RHTO_06754, Uncharacterized protein, Rhodotorula toruloides

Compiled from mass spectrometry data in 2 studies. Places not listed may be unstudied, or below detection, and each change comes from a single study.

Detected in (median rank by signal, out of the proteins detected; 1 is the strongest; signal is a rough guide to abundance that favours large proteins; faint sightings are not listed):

- cultured cells  no. 1600 of 3000 (2 studies, 1400 to 1800)

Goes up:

- Rhodotorula toruloides cells grown on xylose in batch bioreactors; adapted strain with 20 mmol/L H2O2 (171 h) vs parental strain without H2O2 (168 h), both in late stationary phase: 1.9x (n=3)

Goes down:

- Rhodotorula toruloides cells grown on xylose in batch bioreactors; 168 h late stationary phase vs 48 h exponential phase: 1.5x (n=3)